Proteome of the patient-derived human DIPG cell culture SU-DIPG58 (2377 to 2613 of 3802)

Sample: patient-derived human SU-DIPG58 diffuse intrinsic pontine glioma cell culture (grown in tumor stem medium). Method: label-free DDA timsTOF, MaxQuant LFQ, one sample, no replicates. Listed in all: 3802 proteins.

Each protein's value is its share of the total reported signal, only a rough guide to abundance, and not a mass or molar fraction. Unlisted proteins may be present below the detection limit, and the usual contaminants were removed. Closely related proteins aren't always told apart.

2377. KIF13B, Kinesin-like protein KIF13B	52 ppm
2378. ATP2B1, Plasma membrane calcium-transporting ATPase 1	52 ppm
2379. MSTO1, Protein misato homolog 1	52 ppm
2380. SNX27, Sorting nexin-27	52 ppm
2381. CHKB, Choline/ethanolamine kinase	52 ppm
2382. ZC3H14, Zinc finger CCCH domain-containing protein 14	51 ppm
2383. RAB21, Ras-related protein Rab-21	51 ppm
2384. DYNC1I2, Cytoplasmic dynein 1 intermediate chain 2	51 ppm
2385. GPNMB, Transmembrane glycoprotein NMB	51 ppm
2386. SCAMP1, Secretory carrier-associated membrane protein 1	51 ppm
2387. C17orf75, Protein Njmu-R1	51 ppm
2388. STXBP3, Syntaxin-binding protein 3	51 ppm
2389. NFIX, Nuclear factor 1 X-type	51 ppm
2390. EML3, Echinoderm microtubule-associated protein-like 3	51 ppm
2391. BOLA2, BolA-like protein 2	51 ppm
2392. MDN1, Midasin	51 ppm
2393. EMC7, Endoplasmic reticulum membrane protein complex subunit 7	51 ppm
2394. TRMT10C, tRNA methyltransferase 10 homolog C	51 ppm
2395. TBCD, Tubulin-specific chaperone D	51 ppm
2396. NRBP1, Nuclear receptor-binding protein	51 ppm
2397. RPP30, Ribonuclease P protein subunit p30	51 ppm
2398. CHP1, Calcineurin B homologous protein 1	51 ppm
2399. ACADSB, Short/branched chain specific acyl-CoA dehydrogenase, mitochondrial	51 ppm
2400. STK24, Serine/threonine-protein kinase 24	51 ppm
2401. LEMD3, Inner nuclear membrane protein Man1	51 ppm
2402. LMAN2L, VIP36-like protein	51 ppm
2403. EXD2, Exonuclease 3'-5' domain-containing protein 2	51 ppm
2404. BID, BH3-interacting domain death agonist	51 ppm
2405. ATL2, Atlastin-2	51 ppm
2406. NAA25, N-alpha-acetyltransferase 25, NatB auxiliary subunit	51 ppm
2407. ARHGEF1, Rho guanine nucleotide exchange factor 1	51 ppm
2408. SMC2, Structural maintenance of chromosomes protein 2	51 ppm
2409. CRYL1, Lambda-crystallin homolog	50 ppm
2410. PRRC2C, Protein PRRC2C	50 ppm
2411. TMEM87A, Transmembrane protein 87A	50 ppm
2412. RFC2, Replication factor C subunit 2	50 ppm
2413. POGLUT1, Protein O-glucosyltransferase 1	50 ppm
2414. MTIF2, Translation initiation factor IF-2, mitochondrial	50 ppm
2415. WIPF1, WAS/WASL-interacting protein family member 1	50 ppm
2416. EPN1, Epsin-1	50 ppm
2417. PDE1C, Dual specificity calcium/calmodulin-dependent 3',5'-cyclic nucleotide phosphodiesterase 1C	50 ppm
2418. NOC2L, Nucleolar complex protein 2 homolog	50 ppm
2419. NFIB, Nuclear factor 1 B-type	50 ppm
2420. RPS6KA5, Ribosomal protein S6 kinase alpha-5	50 ppm
2421. SMARCA1, SWI/SNF-related matrix-associated actin-dependent regulator of chromatin subfamily A member 1	50 ppm
2422. NAT10, RNA cytidine acetyltransferase	50 ppm
2423. TOR1B, Torsin-1B	50 ppm
2424. SEC16A, Protein transport protein Sec16A	50 ppm
2425. TUBGCP2, Gamma-tubulin complex component 2	50 ppm
2426. MRRF, Ribosome-recycling factor, mitochondrial	50 ppm
2427. LEMD2, LEM domain-containing protein 2	50 ppm
2428. POMGNT2, Protein O-linked-mannose beta-1,4-N-acetylglucosaminyltransferase 2	50 ppm
2429. MARCKSL1, MARCKS-related protein	49 ppm
2430. MRPL45, Large ribosomal subunit protein mL45	49 ppm
2431. AFDN, Afadin	49 ppm
2432. CYP20A1, Cytochrome P450 20A1	49 ppm
2433. AP1G1, AP-1 complex subunit gamma-1	49 ppm
2434. USP15, Ubiquitin carboxyl-terminal hydrolase 15	49 ppm
2435. PGP, Glycerol-3-phosphate phosphatase	49 ppm
2436. CNOT9, CCR4-NOT transcription complex subunit 9	49 ppm
2437. DNAJC8, DnaJ homolog subfamily C member 8	49 ppm
2438. CUL4B, Cullin-4B	49 ppm
2439. MRPS17, Small ribosomal subunit protein uS17m	49 ppm
2440. CLTA, Clathrin light chain A	49 ppm
2441. THNSL1, Threonine synthase-like 1	49 ppm
2442. UAP1L1, UDP-N-acetylhexosamine pyrophosphorylase-like protein 1	49 ppm
2443. ARFGAP3, ADP-ribosylation factor GTPase-activating protein 3	49 ppm
2444. INTS14, Integrator complex subunit 14	49 ppm
2445. ATG4B, Cysteine protease ATG4B	49 ppm
2446. DCTN4, Dynactin subunit 4	49 ppm
2447. TBCE, Tubulin-specific chaperone E	49 ppm
2448. MPG, DNA-3-methyladenine glycosylase	49 ppm
2449. EDF1, Endothelial differentiation-related factor 1	49 ppm
2450. ACTR1B, Beta-centractin	49 ppm
2451. KRAS, GTPase KRas	49 ppm
2452. EXTL2, Exostosin-like 2	49 ppm
2453. SLC12A9, Solute carrier family 12 member 9	49 ppm
2454. CAVIN1, Caveolae-associated protein 1	49 ppm
2455. DNAJC13, DnaJ homolog subfamily C member 13	49 ppm
2456. SF3B5, Splicing factor 3B subunit 5	49 ppm
2457. TMOD3, Tropomodulin-3	49 ppm
2458. THEM6, Protein THEM6	49 ppm
2459. THOC6, THO complex subunit 6	48 ppm
2460. MED1, Mediator of RNA polymerase II transcription subunit 1	48 ppm
2461. GSTT1, Glutathione S-transferase theta-1	48 ppm
2462. MRPS28, Small ribosomal subunit protein bS1m	48 ppm
2463. NPEPL1, Probable aminopeptidase NPEPL1	48 ppm
2464. DTNA, Dystrobrevin alpha	48 ppm
2465. CNOT3, CCR4-NOT transcription complex subunit 3	48 ppm
2466. DCAF7, DDB1- and CUL4-associated factor 7	48 ppm
2467. HEATR5B, HEAT repeat-containing protein 5B	48 ppm
2468. DNAJA3, DnaJ homolog subfamily A member 3, mitochondrial	48 ppm
2469. PPIG, Peptidyl-prolyl cis-trans isomerase G	48 ppm
2470. MRPL22, Large ribosomal subunit protein uL22m	48 ppm
2471. MT-ND4, NADH-ubiquinone oxidoreductase chain 4	48 ppm
2472. PEX14, Peroxisomal membrane protein PEX14	48 ppm
2473. ABI1, Abl interactor 1	48 ppm
2474. LIG3, DNA ligase 3	48 ppm
2475. PLA2G4A, Cytosolic phospholipase A2	48 ppm
2476. MAPK8IP3, C-Jun-amino-terminal kinase-interacting protein 3	48 ppm
2477. TRNT1, CCA tRNA nucleotidyltransferase 1, mitochondrial	48 ppm
2478. SUPV3L1, ATP-dependent RNA helicase SUPV3L1, mitochondrial	48 ppm
2479. NUDCD3, NudC domain-containing protein 3	47 ppm
2480. EFHD2, EF-hand domain-containing protein D2	47 ppm
2481. SREK1, Splicing regulatory glutamine/lysine-rich protein 1	47 ppm
2482. SMAD5, Mothers against decapentaplegic homolog 5	47 ppm
2483. CLINT1, Clathrin interactor 1	47 ppm
2484. ERGIC3, Endoplasmic reticulum-Golgi intermediate compartment protein 3	47 ppm
2485. PDXP, Chronophin	47 ppm
2486. XRCC1, DNA repair protein XRCC1	47 ppm
2487. RBBP5, Retinoblastoma-binding protein 5	47 ppm
2488. RRAS2, Ras-related protein R-Ras2	47 ppm
2489. MRPS18B, Small ribosomal subunit protein mS40	47 ppm
2490. NAGK, N-acetyl-D-glucosamine kinase	47 ppm
2491. HDAC4, Histone deacetylase 4	47 ppm
2492. RAB11FIP5, Rab11 family-interacting protein 5	47 ppm
2493. RFC4, Replication factor C subunit 4	47 ppm
2494. ELOVL1, Very long chain fatty acid elongase 1	47 ppm
2495. GPC3, Glypican-3	47 ppm
2496. ACSF3, Malonate--CoA ligase ACSF3, mitochondrial	47 ppm
2497. CBX5, Chromobox protein homolog 5	47 ppm
2498. SLC27A1, Long-chain fatty acid transport protein 1	47 ppm
2499. NAA10, N-alpha-acetyltransferase 10	47 ppm
2500. MYH10, Myosin-10	47 ppm
2501. CDK4, Cyclin-dependent kinase 4	47 ppm
2502. VPS4A, Vacuolar protein sorting-associated protein 4A	47 ppm
2503. EXOSC4, Exosome complex component RRP41	47 ppm
2504. NEK9, Serine/threonine-protein kinase Nek9	47 ppm
2505. GALNS, N-acetylgalactosamine-6-sulfatase	47 ppm
2506. DIS3L2, DIS3-like exonuclease 2	46 ppm
2507. NPTN, Neuroplastin	46 ppm
2508. MCEE, Methylmalonyl-CoA epimerase, mitochondrial	46 ppm
2509. QNG1, Queuosine 5'-phosphate N-glycosylase/hydrolase	46 ppm
2510. USP24, Ubiquitin carboxyl-terminal hydrolase 24	46 ppm
2511. THEM4, Acyl-coenzyme A thioesterase THEM4	46 ppm
2512. DLGAP4, Disks large-associated protein 4	46 ppm
2513. DIABLO, Diablo IAP-binding mitochondrial protein	46 ppm
2514. STX8, Syntaxin-8	46 ppm
2515. NDUFAB1, Acyl carrier protein, mitochondrial	46 ppm
2516. PRCC, Proline-rich protein PRCC	46 ppm
2517. HPF1, Histone PARylation factor 1	46 ppm
2518. GSDME, Gasdermin-E	46 ppm
2519. MCU, Calcium uniporter protein, mitochondrial	46 ppm
2520. RBM42, RNA-binding protein 42	46 ppm
2521. NXF1, Nuclear RNA export factor 1	46 ppm
2522. RAB3GAP1, Rab3 GTPase-activating protein catalytic subunit	46 ppm
2523. DTD1, D-aminoacyl-tRNA deacylase 1	46 ppm
2524. GLRX5, Glutaredoxin-related protein 5, mitochondrial	46 ppm
2525. SMARCAD1, SWI/SNF-related matrix-associated actin-dependent regulator of chromatin subfamily A containing DEAD/H box 1	46 ppm
2526. MRPL27, Large ribosomal subunit protein bL27m	46 ppm
2527. NUP107, Nuclear pore complex protein Nup107	46 ppm
2528. MFAP1, Microfibrillar-associated protein 1	46 ppm
2529. YIPF5, Protein YIPF5	46 ppm
2530. SIRT5, NAD-dependent protein deacylase sirtuin-5, mitochondrial	46 ppm
2531. LPL, Lipoprotein lipase	46 ppm
2532. UFSP2, Ufm1-specific protease 2	46 ppm
2533. WASF2, Actin-binding protein WASF2	45 ppm
2534. SLC25A19, Mitochondrial thiamine pyrophosphate carrier	45 ppm
2535. MYO1C, Unconventional myosin-Ic	45 ppm
2536. TBL3, Transducin beta-like protein 3	45 ppm
2537. CSTF1, Cleavage stimulation factor subunit 1	45 ppm
2538. PPP1R14B, Protein phosphatase 1 regulatory subunit 14B	45 ppm
2539. CNPY4, Protein canopy homolog 4	45 ppm
2540. TMLHE, Trimethyllysine dioxygenase, mitochondrial	45 ppm
2541. COQ8A, Atypical kinase COQ8A, mitochondrial	45 ppm
2542. IDE, Insulin-degrading enzyme	45 ppm
2543. MAN2A1, Alpha-mannosidase 2	45 ppm
2544. MRPS14, Small ribosomal subunit protein uS14m	45 ppm
2545. MIA3, Transport and Golgi organization protein 1 homolog	45 ppm
2546. AHCYL1, S-adenosylhomocysteine hydrolase-like protein 1	45 ppm
2547. IMPDH1, Inosine-5'-monophosphate dehydrogenase 1	45 ppm
2548. GMPPB, Mannose-1-phosphate guanylyltransferase catalytic subunit beta	45 ppm
2549. SFSWAP, Splicing factor, suppressor of white-apricot homolog	45 ppm
2550. MRPL48, Large ribosomal subunit protein mL48	45 ppm
2551. TIGAR, Fructose-2,6-bisphosphatase TIGAR	45 ppm
2552. CHMP7, Charged multivesicular body protein 7	45 ppm
2553. RFT1, Man(5)GlcNAc(2)-PP-dolichol translocation protein RFT1	45 ppm
2554. NDRG3, Protein NDRG3	45 ppm
2555. SPRYD4, SPRY domain-containing protein 4	45 ppm
2556. PPWD1, Peptidylprolyl isomerase domain and WD repeat-containing protein 1	45 ppm
2557. NUBPL, Iron-sulfur cluster transfer protein NUBPL	45 ppm
2558. RCOR1, REST corepressor 1	45 ppm
2559. TMBIM6, Bax inhibitor 1	45 ppm
2560. POP7, Ribonuclease P protein subunit p20	44 ppm
2561. HACD2, Very-long-chain (3R)-3-hydroxyacyl-CoA dehydratase 2	44 ppm
2562. ZMPSTE24, CAAX prenyl protease 1 homolog	44 ppm
2563. UBR5, E3 ubiquitin-protein ligase UBR5	44 ppm
2564. NELFCD, Negative elongation factor C/D	44 ppm
2565. TMED8, Protein TMED8	44 ppm
2566. INTS5, Integrator complex subunit 5	44 ppm
2567. SRGAP2/SRGAP2B/SRGAP2C, SLIT-ROBO Rho GTPase-activating protein 2	44 ppm
2568. MTFR1L, Mitochondrial fission regulator 1-like	44 ppm
2569. DYNC1LI2, Cytoplasmic dynein 1 light intermediate chain 2	44 ppm
2570. VPS26B, Vacuolar protein sorting-associated protein 26B	44 ppm
2571. FAM120C, Constitutive coactivator of PPAR-gamma-like protein 2	44 ppm
2572. PPP1R12A, Protein phosphatase 1 regulatory subunit 12A	44 ppm
2573. GNA11, Guanine nucleotide-binding protein subunit alpha-11	44 ppm
2574. CD2BP2, CD2 antigen cytoplasmic tail-binding protein 2	44 ppm
2575. TGFBI, Transforming growth factor-beta-induced protein ig-h3	44 ppm
2576. TIMM23/TIMM23B, Mitochondrial import inner membrane translocase subunit Tim23	44 ppm
2577. LLGL1, Lethal(2) giant larvae protein homolog 1	44 ppm
2578. TELO2, Telomere length regulation protein TEL2 homolog	44 ppm
2579. PRKCD, Protein kinase C delta type	44 ppm
2580. GM2A, Ganglioside GM2 activator	44 ppm
2581. RPIA, Ribose-5-phosphate isomerase	44 ppm
2582. EXOC2, Exocyst complex component 2	44 ppm
2583. ATP6V0A2, V-type proton ATPase 116 kDa subunit a 2	44 ppm
2584. DCAF8, DDB1- and CUL4-associated factor 8	44 ppm
2585. ATG9A, Autophagy-related protein 9A	43 ppm
2586. PIP4P1, Type 1 phosphatidylinositol 4,5-bisphosphate 4-phosphatase	43 ppm
2587. CUL7, Cullin-7	43 ppm
2588. DIDO1, Death-inducer obliterator 1	43 ppm
2589. SETD7, Histone-lysine N-methyltransferase SETD7	43 ppm
2590. SLC2A1, Solute carrier family 2, facilitated glucose transporter member 1	43 ppm
2591. TUBGCP3, Gamma-tubulin complex component 3	43 ppm
2592. DHX36, ATP-dependent DNA/RNA helicase DHX36	43 ppm
2593. ERMP1, Endoplasmic reticulum metallopeptidase 1	43 ppm
2594. RRP8, Ribosomal RNA-processing protein 8	43 ppm
2595. NFU1, NFU1 iron-sulfur cluster scaffold homolog, mitochondrial	43 ppm
2596. DDX50, ATP-dependent RNA helicase DDX50	43 ppm
2597. PDHX, Pyruvate dehydrogenase protein X component, mitochondrial	43 ppm
2598. HS2ST1, Heparan sulfate 2-O-sulfotransferase 1	43 ppm
2599. THOC5, THO complex subunit 5	43 ppm
2600. PPID, Peptidyl-prolyl cis-trans isomerase D	43 ppm
2601. LRWD1, Leucine-rich repeat and WD repeat-containing protein 1	43 ppm
2602. CELF2, CUGBP Elav-like family member 2	43 ppm
2603. NAXD, ATP-dependent (S)-NAD(P)H-hydrate dehydratase	43 ppm
2604. RNF40, E3 ubiquitin-protein ligase BRE1B	43 ppm
2605. POLR1E, DNA-directed RNA polymerase I subunit RPA49	43 ppm
2606. UBE4A, Ubiquitin conjugation factor E4 A	43 ppm
2607. EIF3J, Eukaryotic translation initiation factor 3 subunit J	43 ppm
2608. GMFB, Glia maturation factor beta	43 ppm
2609. CUTA, Protein CutA	43 ppm
2610. DUSP12, Dual specificity protein phosphatase 12	42 ppm
2611. SARM1, NAD(+) hydrolase SARM1	42 ppm
2612. FAM20B, Glycosaminoglycan xylosylkinase	42 ppm
2613. TFCP2, Alpha-globin transcription factor CP2	42 ppm